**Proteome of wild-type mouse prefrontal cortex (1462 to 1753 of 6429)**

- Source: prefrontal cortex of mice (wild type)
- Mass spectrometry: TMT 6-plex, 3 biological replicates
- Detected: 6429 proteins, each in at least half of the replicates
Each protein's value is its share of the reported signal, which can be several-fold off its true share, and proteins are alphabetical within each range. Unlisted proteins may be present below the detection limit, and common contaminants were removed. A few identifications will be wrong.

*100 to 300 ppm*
Gene	Protein id	Protein name
Actr10	Q9QZB7	Actin-related protein 10
Armc6	Q8BNU0	Armadillo repeat-containing protein 6
Bag6	Q9Z1R2	Large proline-rich protein BAG6
Btbd8	D3YUB6	BTB/POZ domain-containing protein 8
Daam1	Q8BPM0	Disheveled-associated activator of morphogenesis 1
Dhrs1	Q99L04	Dehydrogenase/reductase SDR family member 1
Gnl1	P36916	Guanine nucleotide-binding protein-like 1
Gsta4	P24472	Glutathione S-transferase A4
Gtf2i	Q9ESZ8	General transcription factor II-I
Hapln1	Q9QUP5	Hyaluronan and proteoglycan link protein 1
Ide	Q9JHR7	Insulin-degrading enzyme
Mfn2	Q80U63	Mitofusin-2
Pak3	Q61036	Serine/threonine-protein kinase PAK 3
Pde4a	O89084	3',5'-cyclic-AMP phosphodiesterase 4A
Pdpk1	Q9Z2A0	3-phosphoinositide-dependent protein kinase 1
Prmt1	Q9JIF0	Protein arginine N-methyltransferase 1
Rab10	P61027	Ras-related protein Rab-10
Rhot1	Q8BG51	Mitochondrial Rho GTPase 1
Sgtb	Q8VD33	Small glutamine-rich tetratricopeptide repeat-containing protein beta
Tmem132b	F7BAB2	Transmembrane protein 132B
Trnt1	Q8K1J6	CCA tRNA nucleotidyltransferase 1, mitochondrial
Vps50	Q8CI71	Syndetin
Vps53	Q8CCB4	Vacuolar protein sorting-associated protein 53 homolog

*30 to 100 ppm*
Gene	Protein id	Description
Abhd16a	Q9Z1Q2	Phosphatidylserine lipase ABHD16A
Acaca	Q5SWU9	Acetyl-CoA carboxylase 1
Acadm	P45952	Medium-chain specific acyl-CoA dehydrogenase, mitochondrial
Acin1	Q9JIX8	Apoptotic chromatin condensation inducer in the nucleus
Actr1a	P61164	Alpha-centractin
Adam23	Q9R1V7	Disintegrin and metalloproteinase domain-containing protein 23
Adgrb3	Q80ZF8	Adhesion G protein-coupled receptor B3
Agap3	Q8VHH5	Arf-GAP with GTPase, ANK repeat and PH domain-containing protein 3
Aimp1	P31230	Aminoacyl tRNA synthase complex-interacting multifunctional protein 1
Akap12	Q9WTQ5	A-kinase anchor protein 12
Aldh1a1	P24549	Aldehyde dehydrogenase 1A1
Aldh4a1	Q8CHT0	Delta-1-pyrroline-5-carboxylate dehydrogenase, mitochondrial
Alg2	Q9DBE8	Alpha-1,3/1,6-mannosyltransferase ALG2
Ank1	Q02357	Ankyrin-1
Arfgef3	Q3UGY8	Brefeldin A-inhibited guanine nucleotide-exchange protein 3
Arhgap23	Q69ZH9	Rho GTPase-activating protein 23
Arhgap35	Q91YM2	Rho GTPase-activating protein 35
Arhgap39	P59281	Rho GTPase-activating protein 39
Arhgap44	Q5SSM3	Rho GTPase-activating protein 44
Arl8a	Q8VEH3	ADP-ribosylation factor-like protein 8A
Arsb	P50429	Arylsulfatase B
Asns	Q61024	Asparagine synthetase [glutamine-hydrolyzing]
Atg3	Q9CPX6	Ubiquitin-like-conjugating enzyme ATG3
Atp5if1	O35143	ATPase inhibitor, mitochondrial
Atxn2	O70305	Ataxin-2
Bag5	Q8CI32	BAG family molecular chaperone regulator 5
Begain	Q68EF6	Brain-enriched guanylate kinase-associated protein
Brk1	Q91VR8	Protein BRICK1
Brsk2	Q69Z98	Serine/threonine-protein kinase BRSK2
C3	P01027	Complement C3
Cacna2d3	Q9Z1L5	Voltage-dependent calcium channel subunit alpha-2/delta-3
Cacng8	Q8VHW2	Voltage-dependent calcium channel gamma-8 subunit
Cadm4	Q8R464	Cell adhesion molecule 4
Cadps2	Q8BYR5	Calcium-dependent secretion activator 2
Caprin1	Q60865	Caprin-1
Cdh11	P55288	Cadherin-11
Cds2	Q99L43	Phosphatidate cytidylyltransferase 2
Cenpv	Q9CXS4	Centromere protein V
Clint1	Q99KN9	Clathrin interactor 1
Clpp	O88696	ATP-dependent Clp protease proteolytic subunit, mitochondrial
Clybl	Q8R4N0	Citramalyl-CoA lyase, mitochondrial
Cmas	Q99KK2	N-acylneuraminate cytidylyltransferase
Cnn3	Q9DAW9	Calponin-3
Cnot11	Q9CWN7	CCR4-NOT transcription complex subunit 11
Copg2	Q9QXK3	Coatomer subunit gamma-2
Cotl1	Q9CQI6	Coactosin-like protein
Cpne1	Q8C166	Copine-1
Crkl	P47941	Crk-like protein
Cryz	P47199	Quinone oxidoreductase
Cul1	Q9WTX6	Cullin-1
Cul4b	A2A432	Cullin-4B
Cyld	Q80TQ2	Ubiquitin carboxyl-terminal hydrolase CYLD
Cyth1	Q9QX11	Cytohesin-1
Dagla	Q6WQJ1	Diacylglycerol lipase-alpha
Dctn3	Q9Z0Y1	Dynactin subunit 3
Dctn4	Q8CBY8	Dynactin subunit 4
Ddx6	P54823	Probable ATP-dependent RNA helicase DDX6
Dgkh	D3YXJ0	Diacylglycerol kinase eta
Dgkz	Q80UP3	Diacylglycerol kinase zeta
Diaph1	O08808	Protein diaphanous homolog 1
Dnajb6	O54946	DnaJ homolog subfamily B member 6
Dnajc11	Q5U458	DnaJ homolog subfamily C member 11
Dnpep	Q9Z2W0	Aspartyl aminopeptidase
Dtna	Q9D2N4	Dystrobrevin alpha
Dync1i2	O88487	Cytoplasmic dynein 1 intermediate chain 2
Dynlrb1	P62627	Dynein light chain roadblock-type 1
Ecpas	Q6PDI5	Proteasome adapter and scaffold protein ECM29
Eef1d	P57776	Elongation factor 1-delta
Efr3b	Q6ZQ18	Protein EFR3 homolog B
Eif3c	Q8R1B4	Eukaryotic translation initiation factor 3 subunit C
Eif3e	P60229	Eukaryotic translation initiation factor 3 subunit E
Eif3j1/Eif3j2	Q3UGC7	Eukaryotic translation initiation factor 3 subunit J-A
Eif4g2	Q62448	Eukaryotic translation initiation factor 4 gamma 2
Eif4h	Q9WUK2	Eukaryotic translation initiation factor 4H
Eipr1	Q8K0G5	EARP and GARP complex-interacting protein 1
Epdr1	Q99M71	Mammalian ependymin-related protein 1
Ephx2	P34914	Bifunctional epoxide hydrolase 2
Epm2aip1	Q8VEH5	EPM2A-interacting protein 1
Epn2	Q8CHU3	Epsin-2
Exoc1	Q8R3S6	Exocyst complex component 1
Exoc4	O35382	Exocyst complex component 4
Exoc6b	A6H5Z3	Exocyst complex component 6B
Faah	O08914	Fatty-acid amide hydrolase 1
Fabp7	P51880	Fatty acid-binding protein, brain
Fbxl16	A2RT62	F-box/LRR-repeat protein 16
Fermt2	Q8CIB5	Fermitin family homolog 2
Fgb	Q8K0E8	Fibrinogen beta chain
Fgg	Q8VCM7	Fibrinogen gamma chain
Fn3krp	Q8K274	Ketosamine-3-kinase
Fnbp1	Q80TY0	Formin-binding protein 1
Fsd1	Q7TPM6	Fibronectin type III and SPRY domain-containing protein 1
Fyn	P39688	Tyrosine-protein kinase Fyn
Gabrb2	P63137	Gamma-aminobutyric acid receptor subunit beta-2
Gcn1	E9PVA8	Stalled ribosome sensor GCN1
Gfm1	Q8K0D5	Elongation factor G, mitochondrial
Gorasp2	Q99JX3	Golgi reassembly-stacking protein 2
Gpc1	Q9QZF2	Glypican-1
Grhpr	Q91Z53	Glyoxylate reductase/hydroxypyruvate reductase
Gucy1a2	F8VQK3	Guanylate cyclase soluble subunit alpha-2
Guk1	Q64520	Guanylate kinase
H1-2	P15864	Histone H1.2
Hadh	Q61425	Hydroxyacyl-coenzyme A dehydrogenase, mitochondrial
Hcfc1	Q61191	Host cell factor 1
Hcn1	O88704	Potassium/sodium hyperpolarization-activated cyclic nucleotide-gated channel 1
Hnrnpf	Q9Z2X1	Heterogeneous nuclear ribonucleoprotein F
Homer2	Q9QWW1	Homer protein homolog 2
Hsbp1	Q9CQZ1	Heat shock factor-binding protein 1
Hsd17b10	O08756	3-hydroxyacyl-CoA dehydrogenase type-2
Hspg2	Q05793	Basement membrane-specific heparan sulfate proteoglycan core protein
Iqgap2	Q3UQ44	Ras GTPase-activating-like protein IQGAP2
Itgav	P43406	Integrin alpha-V
Itsn2	Q9Z0R6	Intersectin-2
Kbtbd11	Q8BNW9	Kelch repeat and BTB domain-containing protein 11
Kiaa1549	Q68FD9	UPF0606 protein KIAA1549
Kif3a	P28741	Kinesin-like protein KIF3A
Kif3b	Q61771	Kinesin-like protein KIF3B
Lancl1	O89112	Glutathione S-transferase LANCL1
Larp1	Q6ZQ58	La-related protein 1
Lin7a	Q8JZS0	Protein lin-7 homolog A
Lypla1	P97823	Acyl-protein thioesterase 1
Macroh2a2	Q8CCK0	Core histone macro-H2A.2
Magi2	Q9WVQ1	Membrane-associated guanylate kinase, WW and PDZ domain-containing protein 2
Map2k2	Q63932	Dual specificity mitogen-activated protein kinase kinase 2
Map6d1	Q14BB9	MAP6 domain-containing protein 1
Mapk10	Q61831	Mitogen-activated protein kinase 10
Mapk8	Q91Y86	Mitogen-activated protein kinase 8
Mark3	Q03141	MAP/microtubule affinity-regulating kinase 3
Mccc2	Q3ULD5	Methylcrotonoyl-CoA carboxylase beta chain, mitochondrial
Mecr	Q9DCS3	Enoyl-[acyl-carrier-protein] reductase, mitochondrial
Mia3	Q8BI84	Transport and Golgi organization protein 1 homolog
Micu1	Q8VCX5	Calcium uptake protein 1, mitochondrial
Mpp1	P70290	55 kDa erythrocyte membrane protein
Mprip	P97434	Myosin phosphatase Rho-interacting protein
Mpst	Q99J99	3-mercaptopyruvate sulfurtransferase
Mrpl12	Q9DB15	Large ribosomal subunit protein bL12m
Msn	P26041	Moesin
mt-Nd2	P03893	NADH-ubiquinone oxidoreductase chain 2
Mtch1	Q791T5	Mitochondrial carrier homolog 1
Mtdh	Q80WJ7	Protein LYRIC
Mtmr1	Q9Z2C4	Phosphatidylinositol-3-phosphate phosphatase MTMR1
Myh14	Q6URW6	Myosin-14
Myo16	Q5DU14	Unconventional myosin-XVI
Nae1	Q8VBW6	NEDD8-activating enzyme E1 regulatory subunit
Nampt	Q99KQ4	Nicotinamide phosphoribosyltransferase
Nans	Q99J77	N-acetylneuraminate-9-phosphate synthase
Nck2	O55033	Cytoplasmic protein NCK2
Nisch	Q80TM9	Nischarin
Nit2	Q9JHW2	Omega-amidase NIT2
Nln	Q91YP2	Neurolysin, mitochondrial
Nmt2	O70311	Glycylpeptide N-tetradecanoyltransferase 2
Nrxn2	E9Q7X7	Neurexin-2
Nt5c3a	Q9D020	Cytosolic 5'-nucleotidase 3A
Nucb1	Q02819	Nucleobindin-1
Nucks1	Q80XU3	Nuclear ubiquitous casein and cyclin-dependent kinase substrate 1
Ociad1	Q9CRD0	OCIA domain-containing protein 1
Oplah	Q8K010	5-oxoprolinase
Pafah1b2	Q61206	Platelet-activating factor acetylhydrolase IB subunit alpha2
Pcsk1n	Q9QXV0	ProSAAS
Pcyt1b	Q811Q9	Choline-phosphate cytidylyltransferase B
Pcyt2	Q922E4	Ethanolamine-phosphate cytidylyltransferase
Pdk2	Q9JK42	[Pyruvate dehydrogenase (acetyl-transferring)] kinase isozyme 2, mitochondrial
Pdk3	Q922H2	[Pyruvate dehydrogenase (acetyl-transferring)] kinase isozyme 3, mitochondrial
Pfdn5	Q9WU28	Prefoldin subunit 5
Pik3c3	Q6PF93	Phosphatidylinositol 3-kinase catalytic subunit type 3
Pin1	Q9QUR7	Peptidyl-prolyl cis-trans isomerase NIMA-interacting 1
Pitpnc1	Q8K4R4	Cytoplasmic phosphatidylinositol transfer protein 1
Plpp3	Q99JY8	Phospholipid phosphatase 3
Plppr4	Q7TME0	Phospholipid phosphatase-related protein type 4
Plxnb1	Q8CJH3	Plexin-B1
Pmm1	O35621	Phosphomannomutase 1
Ppa2	Q91VM9	Inorganic pyrophosphatase 2, mitochondrial
Ppp2r5a	Q6PD03	Serine/threonine-protein phosphatase 2A 56 kDa regulatory subunit alpha isoform
Ppp2r5c	Q60996	Serine/threonine-protein phosphatase 2A 56 kDa regulatory subunit gamma isoform
Prmt5	Q8CIG8	Protein arginine N-methyltransferase 5
Prnp	P04925	Major prion protein
Prpsap2	Q8R574	Phosphoribosyl pyrophosphate synthase-associated protein 2
Psd	Q5DTT2	PH and SEC7 domain-containing protein 1
Psmb4	P99026	Proteasome subunit beta type-4
Psmb7	P70195	Proteasome subunit beta type-7
Psmd12	Q9D8W5	26S proteasome non-ATPase regulatory subunit 12
Psmd5	Q8BJY1	26S proteasome non-ATPase regulatory subunit 5
Psmd6	Q99JI4	26S proteasome non-ATPase regulatory subunit 6
Psmd7	P26516	26S proteasome non-ATPase regulatory subunit 7
Ptpn23	Q6PB44	Tyrosine-protein phosphatase non-receptor type 23
Ptpra	P18052	Receptor-type tyrosine-protein phosphatase alpha
Ptprn2	P80560	Receptor-type tyrosine-protein phosphatase N2
Puf60	Q3UEB3	Poly(U)-binding-splicing factor PUF60
Q91V76	Q91V76	Ester hydrolase C11orf54 homolog
Rab11fip5	Q8R361	Rab11 family-interacting protein 5
Rab3b	Q9CZT8	Ras-related protein Rab-3B
Rad23a	P54726	UV excision repair protein RAD23 homolog A
Rangap1	P46061	Ran GTPase-activating protein 1
Rap1b	Q99JI6	Ras-related protein Rap-1b
Rap2a	Q80ZJ1	Ras-related protein Rap-2a
Raph1	F2Z3U3	Ras association (RalGDS/AF-6) and pleckstrin homology domains 1
Rasal2	E9PW37	RAS protein activator like 2
Rbbp9	O88851	Serine hydrolase RBBP9
Rdh13	Q8CEE7	Retinol dehydrogenase 13
Reep5	Q60870	Receptor expression-enhancing protein 5
Rida	P52760	2-iminobutanoate/2-iminopropanoate deaminase
Rmdn3	Q3UJU9	Regulator of microtubule dynamics protein 3
Rpl11	Q9CXW4	Large ribosomal subunit protein uL5
Rpl18a	P62717	Large ribosomal subunit protein eL20
Rpl30	P62889	Large ribosomal subunit protein eL30
Rpn2	Q9DBG6	Dolichyl-diphosphooligosaccharide--protein glycosyltransferase subunit 2
Rps15	P62843	Small ribosomal subunit protein uS19
Scg2	Q03517	Secretogranin-2
Scp2	P32020	Sterol carrier protein 2
Sec14l2	Q99J08	SEC14-like protein 2
Sec23a	Q01405	Protein transport protein Sec23A
Selenbp1/Selenbp2	P17563	Methanethiol oxidase
Septin4	P28661	Septin-4
Sh3bgrl	Q9JJU8	Adapter Sh3bgrl
Sh3glb1	Q9JK48	Endophilin-B1
Shisa7	Q8C3Q5	Protein shisa-7
Slc24a2	Q8BUN9	Sodium/potassium/calcium exchanger 2
Slc25a1	Q8JZU2	Tricarboxylate transport protein, mitochondrial
Slc25a23	Q6GQS1	Mitochondrial adenyl nucleotide antiporter SLC25A23
Slc25a46	Q9CQS4	Mitochondrial outer membrane protein SLC25A46
Slc38a3	Q9DCP2	Sodium-coupled neutral amino acid transporter 3
Slc4a8	Q8JZR6	Electroneutral sodium bicarbonate exchanger 1
Smarcc2	Q6PDG5	SWI/SNF complex subunit SMARCC2
Snta1	Q61234	Alpha-1-syntrophin
Snx3	O70492	Sorting nexin-3
Snx30	Q8CE50	Sorting nexin-30
Sorbs1	Q62417	Sorbin and SH3 domain-containing protein 1
Spag9	Q58A65	C-Jun-amino-terminal kinase-interacting protein 4
Sri	Q6P069	Sorcin
Srp54	P14576	Signal recognition particle subunit SRP54
Srrt	Q99MR6	Serrate RNA effector molecule homolog
Strn3	Q9ERG2	Striatin-3
Stub1	Q9WUD1	E3 ubiquitin-protein ligase CHIP
Stx7	O70439	Syntaxin-7
Stxbp6	Q8R3T5	Syntaxin-binding protein 6
Syn3	Q8JZP2	Synapsin-3
Synrg	Q5SV85	Synergin gamma
Tacc1	Q6Y685	Transforming acidic coiled-coil-containing protein 1
Tagln	P37804	Transgelin
Tanc2	A2A690	Protein TANC2
Taok1	Q5F2E8	Serine/threonine-protein kinase TAO1
Tars1	Q9D0R2	Threonine--tRNA ligase 1, cytoplasmic
Tbc1d24	Q3UUG6	TBC1 domain family member 24
Tbcb	Q9D1E6	Tubulin-folding cofactor B
Timm44	O35857	Mitochondrial import inner membrane translocase subunit TIM44
Tiprl	Q8BH58	TIP41-like protein
Tmed10	Q9D1D4	Transmembrane emp24 domain-containing protein 10
Tmem65	Q4VAE3	Transmembrane protein 65
Tmod1	P49813	Tropomodulin-1
Tnik	P83510	Traf2 and NCK-interacting protein kinase
Tnpo2	Q99LG2	Transportin-2
Top1	Q04750	DNA topoisomerase 1
Tpd52l2	Q9CYZ2	Tumor protein D54
Trap1	Q9CQN1	Heat shock protein 75 kDa, mitochondrial
Trappc3	O55013	Trafficking protein particle complex subunit 3
Twf2	Q9Z0P5	Twinfilin-2
U2af2	P26369	Splicing factor U2AF 65 kDa subunit
Uba6	Q8C7R4	Ubiquitin-like modifier-activating enzyme 6
Ube2i	P63280	SUMO-conjugating enzyme UBC9
Ube2m	P61082	NEDD8-conjugating enzyme Ubc12
Ubqln1	Q8R317	Ubiquilin-1
Uchl5	Q9WUP7	Ubiquitin carboxyl-terminal hydrolase isozyme L5
Usp47	Q8BY87	Ubiquitin carboxyl-terminal hydrolase 47
Vbp1	P61759	Prefoldin subunit 3
Vcam1	P29533	Vascular cell adhesion protein 1
Wdfy3	Q6VNB8	WD repeat and FYVE domain-containing protein 3
Wdr13	Q91V09	WD repeat-containing protein 13
Wdr44	Q6NVE8	WD repeat-containing protein 44
Wfs1	P56695	Wolframin
Zfr	O88532	Zinc finger RNA-binding protein